# Protein composition of decellularized human left ventricular extracellular matrix

Human left ventricular heart muscle was decellularized, stripping away cells and leaving the extracellular matrix scaffold, which is used to build engineered heart tissues. The matrix was pooled, extracted with guanidine hydrochloride, digested with proteases that included elastase for the insoluble material, and analysed by label-free mass spectrometry. Decellularization is rarely complete, so some proteins from heart muscle cells and blood usually remain in the scaffold.

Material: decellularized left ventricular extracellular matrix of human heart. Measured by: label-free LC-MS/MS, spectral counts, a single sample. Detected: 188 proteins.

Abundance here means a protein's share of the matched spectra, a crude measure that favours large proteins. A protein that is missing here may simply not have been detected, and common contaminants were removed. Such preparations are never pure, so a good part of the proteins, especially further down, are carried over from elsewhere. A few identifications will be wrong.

COL6A3 [P12111]: 8.5%; MYH7 [P12883]: 5.9%; TTN [Q8WZ42]: 4%; HSPG2 [P98160]: 3.9%; COL6A1 [P12109]: 3.8%; COL6A2 [P12110]: 3.5%; FBN1 [P35555]: 2.6%; DSP [P15924]: 2.3%; FGB [P02675]: 2%; LAMA2 [P24043]: 1.4%; TINAGL1 [Q9GZM7]: 1.4%; ACTA1 [P68133]: 1.4%; COL6A6 [A6NMZ7]: 1.3%; SERPINA1 [P01009]: 1.3%; LAMB2 [P55268]: 1.3%; LAMC1 [P11047]: 1.2%; TPM1 [P09493]: 1.2%; FGA [P02671]: 1.1%; FN1 [P02751]: 1.1%; FGG [P02679]: 1.1%.
C3 [P01024]: 0.97%; ATP5F1B [P06576]: 0.97%; MYOM2 [P54296]: 0.94%; ECH1 [Q13011]: 0.94%; ALB [P02768]: 0.94%; MYOM1 [P52179]: 0.87%; DPYSL2 [Q16555]: 0.8%; TNXB [P22105]: 0.8%; FHL2 [Q14192]: 0.77%; JUP [P14923]: 0.73%; MYBPC3 [Q14896]: 0.7%; LDB3 [O75112]: 0.7%; TGFBI [Q15582]: 0.66%; PRELP [P51888]: 0.56%; TGM2 [P21980]: 0.56%; ACTN2 [P35609]: 0.56%; LAMB1 [P07942]: 0.56%; LAMA5 [O15230]: 0.56%; CMA1 [P23946]: 0.52%; NID2 [Q14112]: 0.49%.
SORBS2 [O94875]: 0.49%; DPT [Q07507]: 0.45%; ATP5F1A [P25705]: 0.45%; EMILIN1 [Q9Y6C2]: 0.45%; NID1 [P14543]: 0.42%; APCS [P02743]: 0.42%; PDLIM5 [Q96HC4]: 0.42%; DCN [P07585]: 0.42%; FLNC [Q14315]: 0.42%; CSRP3 [P50461]: 0.42%; SERPINA3 [P01011]: 0.42%; SLC25A4 [P12235]: 0.38%; TUBA1B [P68363]: 0.38%; ACADVL [P49748]: 0.38%; ITIH1 [P19827]: 0.35%; EEF1A2 [Q05639]: 0.35%; IDH2 [P48735]: 0.35%; FBLN2 [P98095]: 0.35%; ANXA2 [P07355]: 0.35%; FLNA [P21333]: 0.35%.
TUBB4A [P04350]: 0.35%; HSPA1A [P0DMV8]: 0.35%; ACAA2 [P42765]: 0.31%; CA4 [P22748]: 0.31%; DES [P17661]: 0.31%; DMD [P11532]: 0.31%; COL4A2 [P08572]: 0.31%; BGN [P21810]: 0.31%; CLU [P10909]: 0.31%; COL1A2 [P08123]: 0.28%; ATP2A2 [P16615]: 0.28%; PLIN4 [Q96Q06]: 0.28%; FHL1 [Q13642]: 0.28%; CRYAB [P02511]: 0.28%; NEBL [O76041]: 0.28%; ITIH4 [Q14624]: 0.28%; COL15A1 [P39059]: 0.28%; C4A [P0C0L4]: 0.28%; ITIH2 [P19823]: 0.28%; S100A9 [P06702]: 0.24%.
CAVIN1 [Q6NZI2]: 0.24%; MB [P02144]: 0.24%; TNS1 [Q9HBL0]: 0.24%; TNNT2 [P45379]: 0.24%; CD36 [P16671]: 0.24%; VCAN [P13611]: 0.24%; CILP [O75339]: 0.24%; COL1A1 [P02452]: 0.21%; CTSD [P07339]: 0.21%; HSPB6 [O14558]: 0.21%; ACTG1 [P63261]: 0.21%; LGALS3 [P17931]: 0.21%; TPSB2 [P20231]: 0.21%; CPA3 [P15088]: 0.21%; MYL2 [P10916]: 0.21%; HSP90AB1 [P08238]: 0.21%; HBB [P68871]: 0.21%; C9 [P02748]: 0.21%; HSPB1 [P04792]: 0.21%; Immunoglobulin gamma-1 heavy chain (P0DOX5): 0.21%.
Immunoglobulin kappa light chain (P0DOX7): 0.21%; PRDX2 [P32119]: 0.21%; S100A8 [P05109]: 0.17%; ACTA2 [P62736]: 0.17%; CAV1 [Q03135]: 0.17%; TPM3 [P06753]: 0.17%; BAG3 [O95817]: 0.17%; ADH1B [P00325]: 0.17%; COL4A1 [P02462]: 0.17%; GPX3 [P22352]: 0.17%; SLC25A3 [Q00325]: 0.17%; POF1B [Q8WVV4]: 0.17%; ACO2 [Q99798]: 0.17%; NCCRP1 [Q6ZVX7]: 0.17%; ALDOA [P04075]: 0.17%; SUCLA2 [Q9P2R7]: 0.17%; TUFM [P49411]: 0.17%; CAT [P04040]: 0.17%; ASPN [Q9BXN1]: 0.17%; PTX3 [P26022]: 0.17%.
HSPA8 [P11142]: 0.17%; SERPINB1 [P30740]: 0.17%; VCL [P18206]: 0.17%; HNRNPK [P61978]: 0.17%; PABPC4 [Q13310]: 0.17%; POSTN [Q15063]: 0.17%; COL28A1 [Q2UY09]: 0.17%; XIRP1 [Q702N8]: 0.17%; PDCD6IP [Q8WUM4]: 0.17%; SORBS1 [Q9BX66]: 0.14%; OTUB1 [Q96FW1]: 0.14%; SMYD1 [Q8NB12]: 0.14%; CRIP2 [P52943]: 0.14%; TNNI3 [P19429]: 0.14%; LGALS1 [P09382]: 0.14%; ARG1 [P05089]: 0.14%; MYOZ2 [Q9NPC6]: 0.14%; VTN [P04004]: 0.14%; TLN2 [Q9Y4G6]: 0.14%; SNTA1 [Q13424]: 0.14%.
DPYSL3 [Q14195]: 0.14%; EMILIN3 [Q9NT22]: 0.14%; DLD [P09622]: 0.14%; AZGP1 [P25311]: 0.14%; THBS4 [P35443]: 0.14%; VDAC1 [P21796]: 0.14%; DECR1 [Q16698]: 0.14%; VWA1 [Q6PCB0]: 0.14%; VPS35 [Q96QK1]: 0.14%; EMILIN2 [Q9BXX0]: 0.14%; GAPDH [P04406]: 0.14%; TUBB3 [Q13509]: 0.1%; LPP [Q93052]: 0.1%; CNDP2 [Q96KP4]: 0.1%; HSD17B10 [Q99714]: 0.1%; TFG [Q92734]: 0.1%; EHD2 [Q9NZN4]: 0.1%; FBLN5 [Q9UBX5]: 0.1%; SNRPD3 [P62318]: 0.1%; CKM [P06732]: 0.1%.
PLA2G2A [P14555]: 0.1%; CAPZB [P47756]: 0.1%; ATP5MF [P56134]: 0.1%; FABP5 [Q01469]: 0.1%; MYPN [Q86TC9]: 0.1%; MYADM [Q96S97]: 0.1%; MYOM3 [Q5VTT5]: 0.1%; ST13P4 [Q8IZP2]: 0.1%; MGST3 [O14880]: 0.1%; PCBP2 [Q15366]: 0.1%; PFKM [P08237]: 0.1%; PRDX1 [Q06830]: 0.1%; ABLIM1 [O14639]: 0.1%; SEC31A [O94979]: 0.1%; GSR [P00390]: 0.1%; PLG [P00747]: 0.1%; TF [P02787]: 0.1%; MT-ND4 [P03905]: 0.1%; PDHA1 [P08559]: 0.1%; SEPTIN2 [Q15019]: 0.1%.
HAPLN1 [P10915]: 0.1%; HRC [P23327]: 0.1%; COL18A1 [P39060]: 0.1%; FASN [P49327]: 0.1%; LUM [P51884]: 0.1%; NNT [Q13423]: 0.1%; NACA [Q13765]: 0.1%; UQCR10 [Q9UDW1]: 0.1%.

Collagen VI α3 is the most abundant protein, and the other collagen VI chains, basement membrane components (perlecan (HSPG2), laminins α2, β2 and γ1, and nidogens), fibrillin-1 and fibronectin are also well represented. Cardiac sarcomere proteins such as β-myosin heavy chain (MYH7), titin, myomesins and cardiac myosin-binding protein C are also prominent: MYH7 and titin rank just below collagen VI α3, showing that much myocyte material survived decellularization. Plasma proteins including fibrinogen chains, albumin, alpha-1-antitrypsin and complement C3 reflect blood trapped in the tissue. Values are each protein's share of total spectral counts, not absolute amounts.